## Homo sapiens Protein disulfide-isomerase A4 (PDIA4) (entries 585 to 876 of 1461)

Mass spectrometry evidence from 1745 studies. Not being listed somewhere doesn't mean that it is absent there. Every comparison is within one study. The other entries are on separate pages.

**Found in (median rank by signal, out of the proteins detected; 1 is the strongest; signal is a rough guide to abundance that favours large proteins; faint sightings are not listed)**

- iris — no. 230 of 2800 (1 study)
- colon goblet cells — no. 360 of 6800 (1 study)
- small airway — no. 230 of 2600 (1 study)
- MCF10A cells — no. 260 of 3400 (11 studies, middle half 220 to 310)
- pancreatic stellate cells — no. 230 of 2600 (2 studies, 98 to 360)
- OE33 cells — no. 300 of 4600 (2 studies, 260 to 340)
- MKL-1 cells (Homo sapiens with Merkel cell polyomavirus) — no. 280 of 3900 (1 study)
- SK-MEL-239 cells — no. 310 of 4700 (1 study)
- NCI-H1650 cells — no. 260 of 3300 (1 study)
- iPSC-derived cardiomyocyte differentiation culture — no. 300 of 4400 (1 study)
- thyroid — no. 200 of 1900 (3 studies, 190 to 220)
- RPE1 cells — no. 250 of 3000 (6 studies, 180 to 400)
- SKM-1 cells — no. 360 of 6000 (1 study)
- skin tumor — no. 270 of 3500 (2 studies, 230 to 320)
- OECM-1 cells — no. 380 of 6700 (1 study)
- meningioma — no. 190 of 1600 (2 studies, 120 to 250)
- KM12 cells — no. 350 of 5500 (2 studies, 86 to 610)
- JHOC-5 cells — no. 390 of 6900 (2 studies, 320 to 460)
- colon submucosa/wall — no. 260 of 3000 (1 study)
- CD8+ T cell clones — no. 250 of 2800 (1 study)
- cardiac fibroblasts — no. 270 of 3200 (2 studies, 120 to 410)
- brain organoids (Homo sapiens with Oropouche virus) — no. 340 of 5200 (1 study)
- SK-MEL-147 cells — no. 430 of 8000 (1 study)
- ECRF24 cells — no. 280 of 3300 (1 study)
- Mast97 cells — no. 450 of 8700 (1 study)
- HepaRG cells — no. 230 of 2200 (3 studies, 110 to 260)
- placenta — no. 190 of 1600 (3 studies, 21 to 220)
- macrophages — no. 290 of 3600 (2 studies, 160 to 420)
- prostate — no. 240 of 2500 (5 studies, 120 to 440)
- olfactory mucosa — no. 280 of 3300 (1 study)
- HEK293T cells (Homo sapiens with Human immunodeficiency virus 2) — no. 140 of 820 (1 study)
- alveolar type 2 epithelial cells — no. 250 of 2600 (1 study)
- hepatocyte spheroids — no. 280 of 3200 (3 studies, 82 to 460)
- CCRF-CEM cells — no. 300 of 3600 (1 study)
- skin mast cells — no. 270 of 2900 (1 study)
- iPSC-derived dopaminergic neurons — no. 460 of 8800 (1 study)
- Burkitt lymphoma tumor — no. 350 of 4900 (1 study)
- SUP-T1 cells — no. 260 of 2700 (2 studies, 170 to 350)
- lung — no. 280 of 3100 (11 studies, middle half 120 to 350)
- urinary bladder — no. 280 of 3100 (2 studies, 200 to 360)
- adipose tissue mast cells — no. 270 of 3000 (1 study)
- telencephalic organoids — no. 380 of 5900 (1 study)
- intracellular in epithelial cells (Pseudomonas aeruginosa with Homo sapiens) — no. 330 of 4200 (1 study)
- OVCAR-8 cells — no. 390 of 6000 (3 studies, 87 to 470)
- WM989-A6-G3 cells — no. 85 of 280 (1 study)
- air-liquid interface bronchial epithelial cultures (Homo sapiens with Rhinovirus C) — no. 220 of 1900 (1 study)
- PEER cells — no. 300 of 3400 (1 study)
- double-positive cells — no. 390 of 5800 (1 study)
- SET-2 cells — no. 400 of 5900 (1 study)
- jejunal enterocytes — no. 400 of 6200 (1 study)
- SU-DIPGXIII cells — no. 260 of 2600 (1 study)
- A549-ACE2 cells (Homo sapiens with Severe acute respiratory syndrome-related coronavirus) — no. 390 of 5700 (1 study)
- breast — no. 260 of 2600 (5 studies, 150 to 510)
- intermediate monocytes — no. 330 of 4100 (1 study)
- LUHMES cells — no. 360 of 4700 (2 studies, 100 to 610)
- MOLT-16 cells — no. 300 of 3400 (1 study)
- placental villi (Homo sapiens with Zika virus) — no. 300 of 3200 (1 study)
- A375R cells — no. 400 of 5600 (1 study)
- LN-18 cells — no. 250 of 2300 (1 study)
- gastric tumor tissue — no. 200 of 1500 (1 study)
- ileal surface epithelium — no. 170 of 1100 (1 study)
- Jurkat cells — no. 400 of 5600 (19 studies, middle half 240 to 510)
- infrarenal aorta — no. 260 of 2300 (1 study)
- T cells — no. 330 of 3700 (7 studies, 150 to 600)
- thymus — no. 300 of 3100 (1 study)
- kidney tubulointerstitium — no. 450 of 6800 (1 study)
- LM3 cells — no. 390 of 5300 (1 study)
- KCNR cells — no. 510 of 8700 (1 study)
- A431/CCKBR cells — no. 320 of 3500 (1 study)
- memory T cells — no. 410 of 5500 (1 study)
- H4 neuroglioma cells — no. 320 of 3500 (1 study)
- vertebral bone marrow — no. 150 of 760 (1 study)
- BE(2)-C cells — no. 410 of 5400 (2 studies, 350 to 470)
- kidney tubules — no. 390 of 5000 (1 study)
- placental villi — no. 320 of 3200 (1 study)
- IMR-90 cells — no. 480 of 7500 (1 study)
- ventricular zone — no. 280 of 2600 (1 study)
- transplanted colon organoids — no. 380 of 4700 (1 study)
- ALL-SIL cells — no. 320 of 3300 (1 study)
- tonsil — no. 340 of 3600 (2 studies, 270 to 410)
- jejunal mucosa — no. 450 of 6400 (1 study)
- HGEK-16 gingival keratinocytes (Homo sapiens with Aggregatibacter actinomycetemcomitans) — no. 320 of 3300 (1 study)
- activated CD4+ T cells — no. 330 of 3400 (1 study)
- mature scar — no. 210 of 1400 (1 study)
- Huh7 xenograft tumor (Homo sapiens with Mus musculus) — no. 380 of 4400 (1 study)
- HT-1080 cells — no. 390 of 4600 (4 studies, 98 to 620)
- uterine fluid — no. 280 of 2400 (1 study)
- upper respiratory tract swabs (Homo sapiens with Severe acute respiratory syndrome coronavirus 2) — no. 200 of 1200 (1 study)
- menstrual blood-derived mesenchymal stem cells — no. 210 of 1300 (1 study)
- medulla-derived Silk-Ovarioids — no. 140 of 580 (1 study)
- occipital artery — no. 380 of 4200 (1 study)
- HEL92.1.7 cells — no. 450 of 5800 (1 study)
- HCT-15 cells — no. 450 of 5900 (2 studies, 170 to 730)
- neurons — no. 450 of 5800 (1 study)
- cortex-derived Silk-Ovarioids — no. 140 of 580 (1 study)
- SEM cells — no. 530 of 8100 (1 study)
- KG-1 cells — no. 460 of 6000 (1 study)
- epidermal keratinocytes — no. 320 of 2900 (3 studies, 81 to 990)
- LPS141 cells — no. 480 of 6600 (1 study)
- coronary artery — no. 180 of 880 (1 study)
- SQ20B cells — no. 340 of 3200 (1 study)
- 143B cells — no. 400 of 4500 (1 study)
- SCC61 cells — no. 340 of 3300 (1 study)
- duodenum — no. 220 of 1300 (2 studies, 160 to 280)
- Huh7 cells (Homo sapiens with Zika virus) — no. 260 of 1800 (1 study)
- skull — no. 390 of 4200 (2 studies, 220 to 560)
- NLF cells — no. 360 of 3600 (1 study)
- lymph node perfusate — no. 230 of 1500 (1 study)
- SiHa cells — no. 230 of 1400 (1 study)
- MAST109 cells — no. 570 of 8700 (1 study)
- gingival fibroblasts (Homo sapiens with Human alphaherpesvirus 1) — no. 440 of 5200 (1 study)
- bone marrow mesenchymal progenitor cells — no. 360 of 3500 (1 study)
- KG-1a cells — no. 480 of 6000 (1 study)
- SK-N-BE(2)-C cells — no. 430 of 4700 (1 study)
- HaCaT cells — no. 300 of 2300 (10 studies, middle half 260 to 410)
- OCI cells — no. 340 of 2900 (1 study)
- CD4+ T cells — no. 330 of 2700 (5 studies, 180 to 480)
- SK-MEL-2 cells — no. 510 of 6600 (1 study)
- differentiated SH-SY5Y cells — no. 230 of 1300 (1 study)
- pelvis bone marrow — no. 470 of 5500 (1 study)
- CD8+ T cells — no. 310 of 2400 (4 studies, 240 to 610)
- mobilized peripheral blood CD34+ cells — no. 590 of 8300 (1 study)
- cartilage — no. 160 of 620 (1 study)
- HK-2 cells — no. 440 of 4600 (2 studies, 230 to 650)
- cardiac microtissue — no. 370 of 3300 (1 study)
- imBMEP-A cells — no. 380 of 3500 (1 study)
- MOLM-13 cells — no. 450 of 4800 (4 studies, 200 to 910)
- HGEK-16 gingival keratinocytes (Homo sapiens with Aggregatibacter aphrophilus) — no. 380 of 3300 (1 study)
- hematopoietic stem cells — no. 390 of 3500 (1 study)
- umbilical cord blood — no. 310 of 2200 (1 study)
- IMR-32 cells — no. 370 of 3200 (1 study)
- HMEC-1 cells — no. 380 of 3300 (1 study)
- bone marrow — no. 410 of 3800 (2 studies, 390 to 440)
- fibroblastic foci — no. 300 of 2000 (2 studies, 180 to 420)
- BEAS-2B cells — no. 340 of 2500 (3 studies, 180 to 360)
- thoracic aorta — no. 560 of 6800 (1 study)
- cortical neurons — no. 320 of 2200 (1 study)
- kidney — no. 380 of 3100 (8 studies, middle half 280 to 560)
- lung airway cells — no. 260 of 1500 (1 study)
- MEG-01 cells — no. 590 of 7300 (2 studies, 290 to 880)
- kidney cortex — no. 390 of 3100 (3 studies, 210 to 430)
- SCC-25 cells — no. 400 of 3300 (1 study)
- HGEK-16 gingival keratinocytes (Homo sapiens with Aggregatibacter aphrophilus with Aggregatibacter actinomycetemcomitans) — no. 400 of 3300 (1 study)
- paraganglioma — no. 410 of 3500 (1 study)
- ovary — no. 420 of 3600 (2 studies, 350 to 490)
- hippocampal graft (Homo sapiens with Mus musculus) — no. 620 of 7600 (1 study)
- H460 cells — no. 490 of 4800 (2 studies, 120 to 860)
- neutrophils — no. 390 of 3100 (4 studies, 79 to 740)
- carotid atherosclerotic plaque — no. 400 of 3000 (2 studies, 160 to 630)
- OSU-CLL cells — no. 210 of 840 (1 study)
- rectal cancer — no. 460 of 4000 (1 study)
- blood platelets — no. 320 of 1900 (3 studies, 220 to 390)
- visceral adipose tissue — no. 350 of 2300 (3 studies, 300 to 580)
- HPB-ALL cells — no. 420 of 3200 (1 study)
- SK-BR-3 cells — no. 550 of 5600 (3 studies, 290 to 920)
- cortical plate — no. 380 of 2600 (1 study)
- sperm — no. 380 of 2600 (9 studies, middle half 260 to 500)
- iPSC-derived neural stem cells (Homo sapiens with Dengue virus) — no. 290 of 1500 (1 study)
- right atrium — no. 540 of 5200 (2 studies, 430 to 660)
- P12-ICHIKAWA cells — no. 440 of 3300 (1 study)
- intestine — no. 370 of 2400 (2 studies, 230 to 500)
- Merkel cell carcinoma xenograft tumor (Homo sapiens with Mus musculus) — no. 780 of 11000 (1 study)
- esophagus — no. 400 of 2800 (6 studies, 110 to 600)
- B-ALL cells — no. 330 of 1800 (1 study)
- HSC-6 cells — no. 440 of 3200 (1 study)
- HCC1937 cells — no. 490 of 4100 (1 study)
- NCI-H660 cells — no. 750 of 9500 (1 study)
- amnion — no. 360 of 2100 (1 study)
- SaOS-2 cells — no. 570 of 5400 (2 studies, 85 to 1100)
- naive T cells — no. 580 of 5400 (1 study)
- epithelial cells — no. 420 of 2900 (1 study)
- epidermis of skin equivalent — no. 480 of 3700 (1 study)
- adipose-derived stem cells — no. 440 of 3100 (1 study)
- appendix — no. 360 of 2000 (1 study)
- UPMD2 cells — no. 450 of 3200 (1 study)
- circulating osteoprogenitor cells — no. 430 of 2900 (1 study)
- thrombus — no. 340 of 1800 (2 studies, 210 to 480)
- articular cartilage — no. 510 of 3800 (2 studies, 120 to 900)
- vertebra bone marrow — no. 600 of 5400 (1 study)
- MDA-MB-436 cells — no. 330 of 1600 (1 study)
- D283 Med cells — no. 800 of 9600 (1 study)
- chronic lymphocytic leukemia cells — no. 510 of 3800 (3 studies, 390 to 640)
- skin — no. 500 of 3400 (11 studies, middle half 420 to 780)
- epiretinal membrane — no. 290 of 1200 (1 study)
- anus — no. 430 of 2600 (1 study)
- outer annulus fibrosus — no. 340 of 1500 (1 study)
- T-ALL cells — no. 400 of 2100 (1 study)
- sonicate fluid — no. 380 of 1900 (2 studies, 190 to 560)
- induced regulatory T cells — no. 510 of 3500 (1 study)
- C-33 A cells — no. 330 of 1400 (1 study)
- naive B cells — no. 510 of 3300 (2 studies, 440 to 570)
- dorsolateral prefrontal cortex — no. 470 of 2800 (1 study)
- lung alveoli — no. 360 of 1700 (1 study)
- HGEK-16 gingival keratinocytes — no. 490 of 3100 (1 study)
- melanoma tumor — no. 460 of 2700 (1 study)
- skin dermal-epidermal junction — no. 270 of 920 (1 study)
- femoral artery — no. 540 of 3600 (1 study)
- 3D intestinal model — no. 290 of 1100 (1 study)
- adrenal gland — no. 720 of 6300 (3 studies, 460 to 950)
- BLM cells — no. 800 of 7700 (1 study)
- tumor interstitial fluid — no. 340 of 1400 (2 studies, 130 to 550)
- HEL cells — no. 680 of 5500 (1 study)
- organotypic epidermis — no. 750 of 6700 (1 study)
- embryo — no. 320 of 1200 (1 study)
- breast lobules — no. 280 of 900 (1 study)
- nasal secretions — no. 350 of 1400 (1 study)
- PeTa cells — no. 580 of 3700 (1 study)
- adipocytes — no. 580 of 3700 (2 studies, 210 to 950)
- muscle-tendon tissue — no. 530 of 3000 (1 study)
- epidermis — no. 420 of 1900 (3 studies, 320 to 860)
- premotor cortex — no. 580 of 3700 (1 study)
- gingival crevicular fluid — no. 290 of 880 (1 study)
- teratoma — no. 570 of 3400 (1 study)
- SNU-475 cells — no. 310 of 1000 (1 study)
- small intestine epithelium — no. 290 of 890 (1 study)
- bronchoalveolar lavage fluid — no. 420 of 1800 (5 studies, 330 to 580)
- pheochromocytoma cells — no. 600 of 3600 (1 study)
- high-grade glioma — no. 580 of 3500 (2 studies, 540 to 620)
- blood neutrophils — no. 590 of 3500 (10 studies, middle half 460 to 700)
- CHP-212 cells — no. 440 of 1900 (1 study)
- gingival crevicular fluid (Homo sapiens with microbial community) — no. 500 of 2500 (1 study)
- left atrial appendage — no. 480 of 2200 (1 study)
- inner annulus fibrosus — no. 320 of 970 (1 study)
- skull bone marrow — no. 680 of 4300 (1 study)
- stratum corneum — no. 610 of 3500 (1 study)
- CD3+ T cells — no. 570 of 3100 (1 study)
- regulatory T cells — no. 580 of 3100 (1 study)
- conventional CD4+ T cells — no. 570 of 3000 (1 study)
- cerebral thrombus — no. 240 of 530 (1 study)
- dental pulp — no. 310 of 870 (1 study)
- iPSC-derived neural stem cells — no. 410 of 1500 (1 study)
- mural thrombus — no. 450 of 1700 (1 study)
- esophageal epithelium — no. 550 of 2500 (1 study)
- cardiac organoids — no. 790 of 5200 (2 studies, 680 to 910)
- subcutaneous adipose tissue — no. 610 of 3100 (4 studies, 380 to 710)
- brain — no. 750 of 4700 (5 studies, 470 to 1700)
- NBL-S cells — no. 690 of 3900 (1 study)
- frontal lobe — no. 610 of 3000 (1 study)
- dermal interstitial fluid — no. 400 of 1300 (1 study)
- left atrium — no. 820 of 5300 (1 study)
- vertebral bone — no. 210 of 360 (1 study)
- bile — no. 510 of 2000 (2 studies, 430 to 590)
- peritoneum — no. 210 of 320 (1 study)
- medulla oblongata — no. 630 of 2900 (1 study)
- skin organoid epidermis — no. 980 of 7100 (1 study)
- nucleus pulposus — no. 340 of 830 (1 study)
- B cells — no. 640 of 2900 (3 studies, 480 to 650)
- alveoli — no. 450 of 1400 (1 study)
- WaGa cells (Homo sapiens with Merkel cell polyomavirus) — no. 790 of 4200 (1 study)
- 3D intestinal model (Homo sapiens with Entamoeba histolytica) — no. 430 of 1200 (1 study)
- QBI-293 cells — no. 1000 of 7000 (1 study)
- meninges — no. 640 of 2800 (2 studies, 540 to 750)
- retina — no. 790 of 4100 (2 studies, 470 to 1100)
- MUTZ-3 cells — no. 800 of 4200 (1 study)
- seminal vesicle — no. 530 of 1800 (1 study)
- neural retina — no. 380 of 810 (1 study)
- gastric tumor tissue immune cells — no. 540 of 1600 (1 study)
- blood serum — no. 490 of 1300 (1 study)
- glomerulus — no. 580 of 1800 (4 studies, 460 to 1300)
- red blood cells — no. 320 of 550 (1 study)
- sural nerve — no. 410 of 920 (1 study)
- gastric tumor stroma — no. 540 of 1500 (1 study)
- NP/inner annulus fibrosus — no. 440 of 990 (1 study)
- tubulointerstitium — no. 500 of 1300 (1 study)
- sputum — no. 600 of 1800 (3 studies, 370 to 1000)
- tear fluid — no. 720 of 2700 (6 studies, 330 to 1500)
- abdominal aorta — no. 350 of 600 (1 study)
- leukocytes — no. 430 of 880 (1 study)
- left ventricle — no. 1000 of 5000 (5 studies, 950 to 1900)
- anterior lens capsule — no. 1100 of 5500 (1 study)
- dentate gyrus — no. 1000 of 4900 (1 study)
- gingiva — no. 560 of 1400 (1 study)
- carotid artery — no. 690 of 2200 (1 study)
- right atrial appendage — no. 950 of 3900 (1 study)
- perirhinal cortex — no. 1100 of 4900 (1 study)
- cerebral cortex — no. 1100 of 5500 (5 studies, 780 to 2200)
- glomeruli — no. 950 of 3800 (2 studies, 810 to 1100)
- amniotic fluid cells — no. 650 of 1800 (3 studies, 200 to 890)
- tear fluid and conjunctival cells — no. 520 of 1100 (1 study)
- entorhinal cortex — no. 1100 of 4800 (1 study)
- adrenal medulla — no. 780 of 2400 (1 study)
- ACH-3P cells — no. 810 of 2600 (1 study)
- cerebellar cortex — no. 610 of 1500 (1 study)
- saliva (microbial community with Homo sapiens) — no. 540 of 1100 (1 study)
- substantia nigra — no. 1200 of 5000 (2 studies, 1000 to 1300)
- saliva — no. 500 of 910 (4 studies, 260 to 660)
- sensorimotor cortex — no. 940 of 3200 (1 study)
- hippocampus — no. 1100 of 4200 (3 studies, 840 to 1500)
- dermis — no. 800 of 2300 (3 studies, 470 to 810)
- ocular surface — no. 670 of 1600 (1 study)
- surgical drain fluid — no. 690 of 1700 (1 study)
- arterial media — no. 430 of 670 (1 study)